Title: Danio rerio tardbpl (TAR DNA-binding protein 43) [Q803N5]

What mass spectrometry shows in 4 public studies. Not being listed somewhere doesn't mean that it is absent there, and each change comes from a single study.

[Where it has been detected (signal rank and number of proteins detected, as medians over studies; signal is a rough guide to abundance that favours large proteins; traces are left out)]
eye: #570 of 2700 (1 study)
larval trunk: #1400 of 5700 (1 study)
embryo: #1900 of 7700 (1 study)
atrium: #1800 of 5300 (1 study)
ventricle: #1900 of 5000 (1 study)